Drosophila melanogaster Putative fatty acyl-CoA reductase CG5065 (CG5065)

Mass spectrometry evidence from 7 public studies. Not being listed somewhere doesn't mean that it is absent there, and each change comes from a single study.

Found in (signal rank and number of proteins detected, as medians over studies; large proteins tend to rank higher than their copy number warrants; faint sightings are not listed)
head | no. 1500 of 4600 (4 studies, 590 to 1600)
testis | no. 2000 of 5700 (1 study)
prepupa | no. 4400 of 6900 (1 study)

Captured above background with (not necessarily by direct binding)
streptavidin pull-downs of biotinylated proteins from flies with pan-neuronal expression of TurboID-Rab2 | active TurboID-Rab2 Q65L vs inactive TurboID-Rab2 S20N | 2.9x (n=4)